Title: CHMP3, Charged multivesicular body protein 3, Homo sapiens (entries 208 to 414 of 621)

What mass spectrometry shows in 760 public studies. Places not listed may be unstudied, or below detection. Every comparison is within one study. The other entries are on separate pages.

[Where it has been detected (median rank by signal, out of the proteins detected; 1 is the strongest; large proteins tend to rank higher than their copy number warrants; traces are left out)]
- HAP1 cells  no. 2800 of 7200 (8 studies, middle half 2500 to 3300)
- medulloblastoma  no. 2900 of 7700 (2 studies, 2000 to 3700)
- testis  no. 2500 of 5700 (1 study)
- meibomian gland carcinoma cells  no. 2000 of 3800 (1 study)
- dermal lymphatic endothelial cells  no. 2200 of 4600 (1 study)
- occipital artery  no. 2100 of 4200 (1 study)
- limbal epithelial stem cells  no. 2100 of 4100 (1 study)
- trigeminal ganglion  no. 1600 of 2300 (1 study)
- HCC1937 cells  no. 2100 of 4100 (1 study)
- HMy2.C1R cells  no. 2900 of 7700 (1 study)
- SaOS-2 cells  no. 2400 of 5400 (2 studies, 2000 to 2900)
- BT-20 cells  no. 2600 of 6000 (2 studies, 1800 to 3400)
- A549-ACE2 cells  no. 2500 of 5700 (3 studies, 2400 to 3200)
- LNCaP cells  no. 2700 of 6600 (3 studies, 2500 to 3600)
- epithelial cells  no. 1800 of 2900 (1 study)
- MDA-MB-415 cells  no. 2100 of 4000 (1 study)
- iPSC-derived astrocytes  no. 2800 of 6800 (4 studies, 1400 to 3500)
- leukemic stem/progenitor cells  no. 3000 of 7800 (1 study)
- MKL-1 cells (Homo sapiens with Merkel cell polyomavirus)  no. 2100 of 3900 (1 study)
- Hep3B2.1-7 cells  no. 2700 of 6600 (1 study)
- differentiated neural progenitor cells  no. 2600 of 5900 (1 study)
- U251 cells  no. 2500 of 5400 (3 studies, 2100 to 2900)
- cerebral organoids  no. 2800 of 6800 (5 studies, 2000 to 4900)
- ventricular zone  no. 1700 of 2600 (1 study)
- LGG275 astrocytoma cells  no. 2500 of 5300 (1 study)
- diffuse intrinsic pontine glioma cells  no. 2000 of 3300 (1 study)
- pericytes (Homo sapiens with Human immunodeficiency virus 1 with Severe acute respiratory syndrome coronavirus 2)  no. 2800 of 6500 (1 study)
- brain microvascular endothelial cells  no. 2400 of 4900 (5 studies, 2100 to 2700)
- A-498 cells  no. 2500 of 5300 (2 studies, 2300 to 2700)
- craniopharyngioma  no. 2500 of 5300 (1 study)
- A549-hACE2 cells (Homo sapiens with Severe acute respiratory syndrome coronavirus 2)  no. 2800 of 6700 (1 study)
- A549-hACE2 cells  no. 2800 of 6700 (1 study)
- A549-ACE2 cells (Homo sapiens with Severe acute respiratory syndrome coronavirus 2)  no. 2600 of 5700 (3 studies, 2400 to 3000)
- WI-38 cells  no. 1700 of 2500 (1 study)
- A2780 cells  no. 3000 of 7300 (3 studies, 2600 to 4500)
- dorsolateral prefrontal cortex  no. 1900 of 2800 (1 study)
- bladder cancer cell lines  no. 2400 of 4900 (1 study)
- U-87 MG cells  no. 3100 of 7900 (2 studies, 2200 to 4000)
- right atrium  no. 2500 of 5200 (1 study)
- breast  no. 2900 of 6600 (2 studies, 2600 to 3100)
- substantia nigra  no. 2500 of 5000 (2 studies, 1900 to 3100)
- double-positive cells  no. 2700 of 5800 (1 study)
- HFF-1 cells  no. 2900 of 6500 (2 studies, 2600 to 3100)
- jejunal enteroids  no. 2900 of 6700 (1 study)
- vertebra bone marrow  no. 2600 of 5400 (1 study)
- 22Rv1 cells  no. 2700 of 6000 (4 studies, 2300 to 2800)
- bone marrow mesenchymal stromal cells  no. 2500 of 4800 (2 studies, 2300 to 2700)
- MFM223 and MDA-MB-231 cells  no. 3000 of 6900 (1 study)
- RKO cells  no. 3000 of 7000 (5 studies, 940 to 3600)
- MDA-MB-231-LM2 cells  no. 2700 of 5600 (1 study)
- skin  no. 2500 of 5000 (4 studies, 2200 to 3400)
- HBEC3-KT cells  no. 2400 of 4600 (1 study)
- BJ-5ta cells  no. 2900 of 6400 (1 study)
- exocrine pancreas  no. 2700 of 5800 (2 studies, 2100 to 3400)
- mobilized peripheral blood CD34+ cells  no. 3300 of 8300 (1 study)
- UM-UC-3 cells  no. 2600 of 5200 (1 study)
- HEK293T cells  no. 2900 of 6300 (27 studies, middle half 2500 to 3400)
- neural stem cells  no. 3300 of 8400 (2 studies, 1700 to 4900)
- U937 cells  no. 2900 of 6400 (3 studies, 1900 to 3800)
- HT-1080 cells  no. 2900 of 6600 (2 studies, 1600 to 4300)
- liver sinusoidal endothelial cells  no. 3000 of 6800 (1 study)
- OPM-2 cells  no. 3300 of 8100 (1 study)
- pericytes (Homo sapiens with Severe acute respiratory syndrome coronavirus 2)  no. 2900 of 6500 (1 study)
- organotypic epidermis  no. 3000 of 6700 (1 study)
- HCT116 cells  no. 3000 of 6700 (16 studies, middle half 2600 to 3800)
- induced neurons  no. 3200 of 7600 (3 studies, 870 to 5100)
- gastric cancer cell lines  no. 3200 of 7500 (1 study)
- colon  no. 2400 of 4400 (6 studies, 1100 to 4700)
- Jurkat cells  no. 3200 of 7500 (7 studies, 2100 to 5200)
- neurons  no. 2800 of 5800 (1 study)
- heart  no. 2400 of 4300 (2 studies, 2200 to 2700)
- HMEC-1 cells  no. 2100 of 3300 (1 study)
- hippocampus  no. 2400 of 4200 (1 study)
- LS180 cells  no. 3900 of 11000 (1 study)
- Huh7 cells  no. 3200 of 7600 (7 studies, 2500 to 5000)
- RCC4 cells  no. 3000 of 6300 (1 study)
- monocytes  no. 2200 of 3400 (2 studies, 2000 to 2400)
- fibroblasts  no. 3100 of 6800 (5 studies, 1300 to 4100)
- ovarian clear cell carcinoma cells  no. 2900 of 6100 (1 study)
- PSN1 cells  no. 3500 of 8900 (1 study)
- skin-derived mast cells  no. 2400 of 4100 (1 study)
- OKF6/TERT1 cells  no. 2400 of 4100 (1 study)
- kidney  no. 2500 of 4500 (3 studies, 1400 to 4300)
- ABC-1 cells  no. 2200 of 3300 (1 study)
- SH-SY5Y cells  no. 3300 of 7500 (11 studies, middle half 3100 to 4000)
- aortic valve  no. 2300 of 3800 (1 study)
- MAST109 cells  no. 3500 of 8700 (1 study)
- HEK293 cells  no. 3200 of 7100 (24 studies, middle half 2500 to 3700)
- skin tumor  no. 3100 of 6500 (1 study)
- cholangiocytes  no. 3300 of 7500 (1 study)
- CD34+ hematopoietic stem/progenitor cells  no. 3200 of 7000 (1 study)
- skin fibroblasts  no. 2600 of 4500 (4 studies, 1300 to 3700)
- blood platelets  no. 2300 of 3700 (2 studies, 2000 to 2600)
- honeycomb cyst airway  no. 2300 of 3500 (1 study)
- myoblasts  no. 2200 of 3400 (1 study)
- pancreatic stellate cells  no. 2500 of 4200 (1 study)
- AsPC-1 cells  no. 2400 of 4000 (1 study)
- liver  no. 2900 of 5800 (6 studies, 2900 to 4000)
- white matter  no. 2800 of 5200 (2 studies, 1400 to 4200)
- tumor  no. 3100 of 6200 (1 study)
- MDA-MB-468 cells  no. 3100 of 6200 (4 studies, 2600 to 4000)
- NCI-H1650 cells  no. 2300 of 3300 (1 study)
- ECRF24 cells  no. 2300 of 3300 (1 study)
- HUVEC-CS cells  no. 3000 of 5900 (1 study)
- cardiac organoids  no. 3200 of 6600 (1 study)
- LNCaP AI cells  no. 3200 of 6700 (1 study)
- hepatic stellate cells  no. 3200 of 6400 (1 study)
- MRC-5 cells  no. 2700 of 4700 (2 studies, 2100 to 3300)
- AC16 cells (Homo sapiens with Severe acute respiratory syndrome coronavirus 2)  no. 2600 of 4400 (1 study)
- monocyte-derived mature dendritic cells  no. 2500 of 3900 (1 study)
- kidney organoids  no. 2300 of 3500 (1 study)
- hESC-derived organoids  no. 3400 of 7200 (1 study)
- mature monocyte-derived dendritic cells (Homo sapiens with human herpesvirus 2)  no. 2500 of 3800 (1 study)
- A375 cells  no. 3100 of 6200 (10 studies, middle half 2400 to 3500)
- blastocyst  no. 3000 of 5800 (1 study)
- monocyte-derived mature dendritic cells (Homo sapiens with Human alphaherpesvirus 1)  no. 2500 of 3900 (1 study)
- exocrine pancreas parenchyma  no. 3100 of 5900 (1 study)
- SNU-423 cells  no. 3200 of 6600 (1 study)
- MCF10A cells  no. 3400 of 7200 (5 studies, 1800 to 3500)
- foreskin fibroblasts  no. 3400 of 7200 (1 study)
- colon mucosa  no. 2600 of 4200 (1 study)
- myoblasts (Homo sapiens with Zika virus)  no. 2300 of 3300 (1 study)
- patient-derived tumoroids  no. 3300 of 6600 (1 study)
- placenta barrier model  no. 3400 of 7000 (1 study)
- pelvis bone marrow  no. 3000 of 5500 (1 study)
- Hs 578T cells  no. 3000 of 5600 (2 studies, 2600 to 3500)
- MCF7 and T47D cells  no. 3500 of 7400 (1 study)
- 293T cells  no. 3500 of 7600 (1 study)
- pericytes  no. 3300 of 6500 (1 study)
- A549-ACE2 cells (Homo sapiens with Severe acute respiratory syndrome-related coronavirus)  no. 3100 of 5700 (1 study)
- HMC3 cells  no. 3700 of 8100 (2 studies, 3400 to 4000)
- 293T cells (Homo sapiens with Severe acute respiratory syndrome coronavirus 2)  no. 3600 of 7600 (1 study)
- SiHa cells (Homo sapiens with Human papillomavirus type 16)  no. 2600 of 3900 (1 study)
- OV81.2 cells  no. 3500 of 7200 (1 study)
- SK-MEL-28 cells  no. 4300 of 11000 (1 study)
- fibroblasts (Homo sapiens with Murine respirovirus)  no. 3500 of 7300 (1 study)
- K562 cells  no. 3400 of 6900 (15 studies, middle half 2800 to 4100)
- GAMG cells  no. 3400 of 7000 (2 studies, 3000 to 3900)
- midbrain organoids  no. 3300 of 6300 (1 study)
- high-grade glioma  no. 2800 of 4600 (1 study)
- rectal cancer  no. 2600 of 4000 (1 study)
- temporal artery  no. 2700 of 4200 (1 study)
- A549 cells (Homo sapiens with Human adenovirus C serotype 5)  no. 3100 of 5600 (1 study)
- bile duct  no. 2800 of 4600 (1 study)
- cultured adipocytes  no. 3200 of 6000 (1 study)
- hippocampal graft (Homo sapiens with Mus musculus)  no. 3700 of 7600 (1 study)
- Capan-2 cells  no. 2900 of 4900 (1 study)
- oral squamous cell carcinoma  no. 2800 of 4600 (1 study)
- OVCAR-3 cells  no. 3900 of 8700 (2 studies, 3300 to 4500)
- cortical organoids  no. 3000 of 4900 (1 study)
- SK-MEL-2 cells  no. 3400 of 6600 (1 study)
- monocyte-derived mature dendritic cells (Homo sapiens with Human alphaherpesvirus 2)  no. 2600 of 3900 (1 study)
- cervical squamous cell carcinoma cells  no. 3400 of 6300 (1 study)
- urothelial tumoroids  no. 2600 of 3800 (1 study)
- KCNR cells  no. 4000 of 8700 (1 study)
- HFFF2 cells  no. 3500 of 6700 (1 study)
- iPSC-derived cardiomyocytes  no. 3400 of 6300 (2 studies, 3000 to 3700)
- SK-MEL-239 cells  no. 2900 of 4700 (1 study)
- SUM159PT cells  no. 3200 of 5600 (5 studies, 2600 to 3600)
- MRC-5 cells (Homo sapiens with Simian adenovirus Y25 with Severe acute respiratory syndrome coronavirus 2)  no. 3300 of 5900 (1 study)
- SK-N-SH cells (Homo sapiens with Severe acute respiratory syndrome coronavirus 2)  no. 2900 of 4600 (1 study)
- endothelial cells  no. 2800 of 4300 (1 study)
- bronchial epithelial cells  no. 3200 of 5500 (1 study)
- Mast97 cells  no. 4100 of 8700 (1 study)
- OCI-AML3 cells  no. 2900 of 4300 (1 study)
- intermediate monocytes  no. 2800 of 4100 (1 study)
- HPNE cells  no. 3100 of 4900 (1 study)
- enteroids  no. 3500 of 6300 (1 study)
- SCC13 cells  no. 2900 of 4400 (1 study)
- EA.hy926 cells  no. 3900 of 7900 (2 studies, 2400 to 5300)
- N/TERT keratinocytes  no. 3000 of 4700 (1 study)
- H4 cells  no. 3100 of 5100 (1 study)
- Huh7 cells (Homo sapiens with Severe acute respiratory syndrome coronavirus 2)  no. 3800 of 7600 (1 study)
- 1BR3-hTERT cells  no. 3800 of 7400 (1 study)
- pancreatic stroma  no. 3200 of 5300 (1 study)
- skull bone marrow  no. 2900 of 4300 (1 study)
- astrocytes  no. 3100 of 4800 (2 studies, 2300 to 3900)
- BE(2)-C cells  no. 3900 of 7400 (1 study)
- AML cells  no. 3500 of 6000 (3 studies, 3200 to 4200)
- Kasumi-1 cells  no. 3100 of 4500 (1 study)
- LS174T cells  no. 3500 of 6000 (1 study)
- MD55A3 cells  no. 4000 of 7700 (1 study)
- bronchial epithelial cells (Homo sapiens with Severe acute respiratory syndrome coronavirus 2)  no. 3300 of 5400 (1 study)
- primary hepatocytes  no. 3400 of 5400 (2 studies, 3300 to 3400)
- MelJuSo cells  no. 3700 of 6700 (1 study)
- iPSC-derived neural cells  no. 4200 of 8300 (1 study)
- MIA PaCa-2 cells  no. 3700 of 6500 (6 studies, 2900 to 5200)
- SW1463 cells  no. 4300 of 8600 (1 study)
- intestinal epithelial cell monolayers  no. 3400 of 5500 (1 study)
- colorectal cancer organoids  no. 3700 of 6300 (2 studies, 3600 to 3700)
- N/TERT-1 keratinocytes  no. 3800 of 6900 (1 study)
- SK-BR-3 cells  no. 3400 of 5600 (1 study)
- astrocytes (Homo sapiens with Severe acute respiratory syndrome coronavirus 2)  no. 3500 of 5600 (1 study)
- granulosa cells  no. 3500 of 5700 (1 study)
- pancreatic cancer cells  no. 4000 of 7000 (2 studies, 3800 to 4100)
- T-REx-293 cells  no. 4000 of 7100 (2 studies, 3400 to 4500)
- intestinal organoid monolayers (Homo sapiens with microbial community)  no. 3800 of 6300 (1 study)
- TT cells  no. 4300 of 8100 (1 study)
- OVCAR-8 cells  no. 3800 of 6300 (2 studies, 3600 to 3900)
- ERα-CALUX cells  no. 3300 of 4700 (1 study)
- A673 cells  no. 3700 of 5900 (2 studies, 3100 to 4300)
- embryoid bodies  no. 4700 of 9500 (1 study)
- lymphoma cell lines  no. 4600 of 9100 (1 study)
- Panc 10.05 cells  no. 3600 of 5500 (1 study)
- bronchial epithelial cells (Homo sapiens with Severe acute respiratory syndrome-related coronavirus)  no. 3600 of 5400 (1 study)
- HEL cells  no. 3600 of 5500 (1 study)
- bone marrow plasma cells  no. 3700 of 5900 (1 study)